# B2R9S4 (cDNA, FLJ94534, highly similar to Homo sapiens capping protein (actin filament), gelsolin-like(CAPG), mRNA), Homo sapiens

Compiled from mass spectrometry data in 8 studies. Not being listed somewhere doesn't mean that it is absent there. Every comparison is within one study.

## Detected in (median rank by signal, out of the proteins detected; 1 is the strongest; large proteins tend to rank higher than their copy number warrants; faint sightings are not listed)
- gingival fibroblasts (Homo sapiens with Human alphaherpesvirus 1) — rank 120 of 5200 (1 study)
- craniopharyngioma — rank 690 of 5300 (1 study)
- liver microtissues — rank 420 of 1300 (1 study)
- mitral valve — rank 360 of 780 (1 study)
- T2 cells — rank 1000 of 4700 (1 study)
- coronary artery smooth muscle cells — rank 1300 of 3600 (2 studies, 930 to 1600)

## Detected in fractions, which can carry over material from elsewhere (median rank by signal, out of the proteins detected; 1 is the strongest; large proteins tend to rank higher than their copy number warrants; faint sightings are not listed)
- monocyte-derived macrophages, cell surface — rank 200 of 890 (1 study)